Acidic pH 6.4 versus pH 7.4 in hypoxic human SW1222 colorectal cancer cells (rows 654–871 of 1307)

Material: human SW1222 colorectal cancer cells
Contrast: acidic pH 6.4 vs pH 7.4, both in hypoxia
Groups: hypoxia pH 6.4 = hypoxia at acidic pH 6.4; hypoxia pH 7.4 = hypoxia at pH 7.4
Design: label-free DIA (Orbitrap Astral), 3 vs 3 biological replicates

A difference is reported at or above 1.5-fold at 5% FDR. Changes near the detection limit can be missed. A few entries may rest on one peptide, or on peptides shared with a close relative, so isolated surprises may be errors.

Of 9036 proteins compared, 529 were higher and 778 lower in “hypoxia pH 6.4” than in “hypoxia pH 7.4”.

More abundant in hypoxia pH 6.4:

| Gene | Factor | Replicates agreeing | q |
| --- | --- | --- | --- |
| H1-10 | 1.8-fold | 3/3 | 0.008 |
| AFMID | 1.8-fold | 3/3 | 0.007 |
| NIBAN2 | 1.8-fold | 3/3 | 0.02 |
| NT5E | 1.8-fold | 3/3 | 0.003 |
| CXorf38 | 1.8-fold | 3/3 | 0.004 |
| GOLGA5 | 1.8-fold | 3/3 | 0.01 |
| CRACR2B | 1.8-fold | 3/3 | 0.03 |
| GSTA5 | 1.8-fold | 3/3 | 0.03 |
| PITPNM1 | 1.8-fold | 3/3 | 0.03 |
| LAMA3 | 1.8-fold | 3/3 | 0.02 |
| CLIP2 | 1.8-fold | 3/3 | 0.003 |
| AMPD3 | 1.8-fold | 2/2 | 0.03 |
| PTK2B | 1.8-fold | 3/3 | 0.02 |
| LRRC75A | 1.8-fold | 3/3 | 0.04 |
| TOM1L2 | 1.8-fold | 3/3 | 0.003 |
| LRCH4 | 1.8-fold | 3/3 | 0.02 |
| CRYL1 | 1.8-fold | 3/3 | 0.01 |
| PDLIM2 | 1.8-fold | 3/3 | 0.007 |
| IER3IP1 | 1.8-fold | 3/3 | 0.03 |
| ERLEC1 | 1.8-fold | 3/3 | 0.003 |
| ARID3B | 1.8-fold | 3/3 | 0.01 |
| CA2 | 1.7-fold | 3/3 | 0.03 |
| PHF1 | 1.7-fold | 3/3 | 0.007 |
| SMURF1 | 1.7-fold | 3/3 | 0.02 |
| CNTN1 | 1.7-fold | 3/3 | 0.009 |
| CYTH1 | 1.7-fold | 3/3 | 0.04 |
| MACROD1 | 1.7-fold | 3/3 | 0.009 |
| JUNB | 1.7-fold | 3/3 | 0.009 |
| ALS2CL | 1.7-fold | 3/3 | 0.009 |
| APOL2 | 1.7-fold | 3/3 | 0.02 |
| CCDC120 | 1.7-fold | 3/3 | 0.006 |
| DOCK5 | 1.7-fold | 3/3 | 0.009 |
| UBXN6 | 1.7-fold | 3/3 | 0.005 |
| RALGPS2 | 1.7-fold | 3/3 | 0.02 |
| GPX2 | 1.7-fold | 3/3 | 0.003 |
| PTPRK | 1.7-fold | 3/3 | 0.002 |
| CDS1 | 1.7-fold | 3/3 | 0.04 |
| ACYP1 | 1.7-fold | 3/3 | 0.01 |
| PLEKHH3 | 1.7-fold | 3/3 | 0.005 |
| GK | 1.7-fold | 3/3 | 0.003 |
| LPCAT4 | 1.7-fold | 3/3 | 0.008 |
| ANXA9 | 1.7-fold | 3/3 | 0.002 |
| CBFA2T2 | 1.7-fold | 3/3 | 0.02 |
| CDR2 | 1.7-fold | 3/3 | 0.01 |
| SDE2 | 1.7-fold | 3/3 | 0.006 |
| APBA3 | 1.7-fold | 3/3 | 0.03 |
| QSOX1 | 1.7-fold | 3/3 | 0.002 |
| PTGR1 | 1.7-fold | 3/3 | 0.01 |
| CDK17 | 1.7-fold | 3/3 | 0.03 |
| MFN2 | 1.7-fold | 3/3 | 0.005 |
| SEC24A | 1.7-fold | 3/3 | 0.009 |
| ARFIP2 | 1.7-fold | 3/3 | 0.005 |
| SNX9 | 1.7-fold | 3/3 | 0.01 |
| ERO1B | 1.7-fold | 3/3 | 0.03 |
| STBD1 | 1.7-fold | 3/3 | 0.02 |
| PALLD | 1.7-fold | 3/3 | 0.01 |
| MSN | 1.7-fold | 3/3 | 0.05 |
| LPGAT1 | 1.7-fold | 3/3 | 0.009 |
| CNNM4 | 1.7-fold | 3/3 | 0.003 |
| AGPAT2 | 1.7-fold | 3/3 | 0.02 |
| DAB2IP | 1.7-fold | 3/3 | 0.009 |
| YIPF6 | 1.7-fold | 3/3 | 0.004 |
| ATAT1 | 1.7-fold | 3/3 | 0.02 |
| PDLIM7 | 1.7-fold | 3/3 | 0.008 |
| LRP10 | 1.7-fold | 3/3 | 0.04 |
| TMED3 | 1.7-fold | 3/3 | 0.05 |
| COL6A3 | 1.7-fold | 3/3 | 0.004 |
| FAM177A1 | 1.7-fold | 3/3 | 0.02 |
| SMAD3 | 1.7-fold | 3/3 | 0.02 |
| TAPBP | 1.7-fold | 3/3 | 0.007 |
| LRRC1 | 1.7-fold | 3/3 | 0.009 |
| CLEC11A | 1.7-fold | 3/3 | 0.01 |
| ACADVL | 1.7-fold | 3/3 | 0.002 |
| RHBDD1 | 1.7-fold | 3/3 | 0.009 |
| TNFRSF1B | 1.7-fold | 3/3 | 0.03 |
| MVP | 1.7-fold | 3/3 | 0.002 |
| ECI2 | 1.7-fold | 3/3 | 0.02 |
| CTH | 1.7-fold | 3/3 | 0.009 |
| BMP7 | 1.7-fold | 3/3 | 0.01 |
| PLA2G4B | 1.7-fold | 3/3 | 0.04 |
| SUN2 | 1.7-fold | 3/3 | 0.001 |
| SPINT1 | 1.7-fold | 3/3 | 0.008 |
| GALNT3 | 1.7-fold | 3/3 | 0.03 |
| NFKB2 | 1.7-fold | 3/3 | 0.005 |
| SNX30 | 1.7-fold | 3/3 | 0.02 |
| ORMDL2 | 1.7-fold | 3/3 | 0.03 |
| KRT20 | 1.7-fold | 3/3 | 0.002 |
| SRPRA | 1.6-fold | 3/3 | 0.01 |
| GDA | 1.6-fold | 3/3 | 0.005 |
| TMED4 | 1.6-fold | 3/3 | 0.002 |
| AK3 | 1.6-fold | 3/3 | 0.002 |
| CAPG | 1.6-fold | 3/3 | 0.004 |
| NPNT | 1.6-fold | 3/3 | 0.01 |
| TBC1D23 | 1.6-fold | 3/3 | 0.005 |
| PLEKHM1 | 1.6-fold | 3/3 | 0.003 |
| SLC12A4 | 1.6-fold | 3/3 | 0.004 |
| TBC1D10A | 1.6-fold | 3/3 | 0.04 |
| PANK4 | 1.6-fold | 3/3 | 0.003 |
| GRB10 | 1.6-fold | 3/3 | 0.02 |
| GCLC | 1.6-fold | 3/3 | 0.002 |
| MAFF | 1.6-fold | 3/3 | 0.01 |
| GCLM | 1.6-fold | 3/3 | 0.002 |
| SUN1 | 1.6-fold | 3/3 | 0.01 |
| LHPP | 1.6-fold | 3/3 | 0.008 |
| XRN1 | 1.6-fold | 3/3 | 0.004 |
| ST6GAL1 | 1.6-fold | 3/3 | 0.01 |
| GLT8D1 | 1.6-fold | 3/3 | 0.01 |
| ICAM1 | 1.6-fold | 3/3 | 0.02 |
| MAN2A2 | 1.6-fold | 3/3 | 0.004 |

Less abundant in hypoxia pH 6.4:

| Gene | Factor | Replicates agreeing | q |
| --- | --- | --- | --- |
| WDR73 | 2-fold | 3/3 | 0.002 |
| PRIM1 | 2-fold | 3/3 | 0.001 |
| IGSF9 | 2-fold | 3/3 | 0.03 |
| CDCA8 | 2-fold | 3/3 | 0.003 |
| SHQ1 | 2-fold | 3/3 | 0.02 |
| BMPR1A | 2-fold | 3/3 | 0.008 |
| NAF1 | 2-fold | 3/3 | 0.003 |
| DHRS2 | 2-fold | 3/3 | 0.002 |
| ZBED1 | 2-fold | 3/3 | 0.008 |
| SENP6 | 2-fold | 3/3 | 0.009 |
| MXI1 | 2-fold | 3/3 | 0.02 |
| HOXA13 | 2-fold | 3/3 | 0.01 |
| VGLL4 | 2-fold | 3/3 | 0.04 |
| TCF25 | 2-fold | 3/3 | 0.003 |
| NEIL1 | 2-fold | 3/3 | 0.02 |
| RBM5 | 2-fold | 3/3 | 0.002 |
| POLK | 2-fold | 3/3 | 0.02 |
| RBM4B | 2-fold | 3/3 | 0.005 |
| LIPA | 2-fold | 3/3 | 0.002 |
| STEAP2 | 2-fold | 3/3 | 0.003 |
| PRIM2 | 2-fold | 3/3 | 0.001 |
| ZNF302 | 2-fold | 2/2 | 0.04 |
| PBX1 | 2-fold | 3/3 | 0.007 |
| CCDC18 | 2-fold | 3/3 | 0.02 |
| UBE2A | 2-fold | 3/3 | 0.01 |
| DNAAF2 | 2-fold | 3/3 | 0.009 |
| HEXIM2 | 2-fold | 3/3 | 0.02 |
| TROAP | 2-fold | 3/3 | 0.005 |
| NOP53 | 2-fold | 3/3 | 0.01 |
| SLX4 | 2-fold | 3/3 | 0.01 |
| SLC19A1 | 2-fold | 3/3 | 0.003 |
| ZMYM3 | 2-fold | 3/3 | 0.006 |
| BEND3 | 2-fold | 3/3 | 0.008 |
| MBD4 | 2-fold | 3/3 | 0.03 |
| ETS2 | 2-fold | 3/3 | 0.002 |
| SOX9 | 2-fold | 3/3 | 0.001 |
| DMD | 2-fold | 3/3 | 0.006 |
| QSER1 | 2-fold | 3/3 | 0.01 |
| ZNF865 | 2-fold | 3/3 | 0.02 |
| E4F1 | 2-fold | 3/3 | 0.009 |
| SMOC2 | 2-fold | 3/3 | 0.04 |
| RNF169 | 2-fold | 3/3 | 0.03 |
| VHL | 2-fold | 3/3 | 0.01 |
| ZNF142 | 2-fold | 3/3 | 0.02 |
| BRF1 | 2-fold | 3/3 | 0.009 |
| CENPM | 2-fold | 3/3 | 0.01 |
| CDCA5 | 2-fold | 3/3 | 0.03 |
| ATAD2 | 2-fold | 3/3 | 0.001 |
| ZNF14 | 2-fold | 3/3 | 0.02 |
| ASF1B | 2-fold | 3/3 | 0.03 |
| CCNB2 | 2-fold | 3/3 | 0.003 |
| LRRC28 | 1.9-fold | 3/3 | 0.01 |
| MGA | 1.9-fold | 3/3 | 0.006 |
| NCAPD3 | 1.9-fold | 3/3 | 0.002 |
| TCEAL4 | 1.9-fold | 3/3 | 0.01 |
| GPATCH2 | 1.9-fold | 3/3 | 0.01 |
| PDP2 | 1.9-fold | 3/3 | 0.008 |
| UBL5 | 1.9-fold | 3/3 | 0.01 |
| BCL2L15 | 1.9-fold | 3/3 | 0.02 |
| TICRR | 1.9-fold | 3/3 | 0.01 |
| IVNS1ABP | 1.9-fold | 3/3 | 0.008 |
| EPHB2 | 1.9-fold | 3/3 | 0.003 |
| CRYBG3 | 1.9-fold | 3/3 | 0.002 |
| POLR3K | 1.9-fold | 3/3 | 0.02 |
| NKAPD1 | 1.9-fold | 3/3 | 0.02 |
| TYSND1 | 1.9-fold | 3/3 | 0.003 |
| APEX2 | 1.9-fold | 3/3 | 0.007 |
| DNMT1 | 1.9-fold | 3/3 | 0.0008 |
| TIGD2 | 1.9-fold | 3/3 | 0.01 |
| SLC26A2 | 1.9-fold | 3/3 | 0.04 |
| FAN1 | 1.9-fold | 3/3 | 0.03 |
| ATF7IP | 1.9-fold | 3/3 | 0.004 |
| BUD23 | 1.9-fold | 3/3 | 0.003 |
| CDC6 | 1.9-fold | 3/3 | 0.006 |
| ACOX2 | 1.9-fold | 3/3 | 0.006 |
| RNF26 | 1.9-fold | 3/3 | 0.006 |
| SLC39A6 | 1.9-fold | 3/3 | 0.05 |
| FKBP10 | 1.9-fold | 3/3 | 0.007 |
| FIRRM | 1.9-fold | 3/3 | 0.02 |
| MLLT6 | 1.9-fold | 3/3 | 0.01 |
| PBK | 1.9-fold | 3/3 | 0.001 |
| NEIL2 | 1.9-fold | 3/3 | 0.02 |
| TCF12 | 1.9-fold | 3/3 | 0.03 |
| POLA1 | 1.9-fold | 3/3 | 0.001 |
| FDX1 | 1.9-fold | 3/3 | 0.04 |
| CIZ1 | 1.9-fold | 3/3 | 0.004 |
| KLHL11 | 1.9-fold | 3/3 | 0.004 |
| FSAF1 | 1.9-fold | 3/3 | 0.04 |
| VAV3 | 1.9-fold | 3/3 | 0.04 |
| SUPT20H | 1.9-fold | 3/3 | 0.02 |
| CFAP97 | 1.9-fold | 3/3 | 0.01 |
| CDK5RAP1 | 1.9-fold | 3/3 | 0.001 |
| SLC20A1 | 1.9-fold | 3/3 | 0.04 |
| P3H2 | 1.9-fold | 3/3 | 0.04 |
| TSPYL1 | 1.9-fold | 3/3 | 0.007 |
| ABHD13 | 1.9-fold | 3/3 | 0.03 |
| FBXO28 | 1.9-fold | 3/3 | 0.009 |
| GEN1 | 1.9-fold | 3/3 | 0.01 |
| FAM76A | 1.9-fold | 3/3 | 0.005 |
| IFT56 | 1.9-fold | 3/3 | 0.02 |
| ZNF277 | 1.9-fold | 3/3 | 0.01 |
| PATZ1 | 1.9-fold | 3/3 | 0.005 |
| NEO1 | 1.9-fold | 3/3 | 0.02 |
| CENPS | 1.9-fold | 3/3 | 0.02 |
| ZNF317 | 1.9-fold | 3/3 | 0.03 |
| GPSM2 | 1.9-fold | 3/3 | 0.03 |
| HAT1 | 1.9-fold | 3/3 | 0.009 |
| RAD51C | 1.9-fold | 3/3 | 0.008 |
| MTRR | 1.8-fold | 3/3 | 0.002 |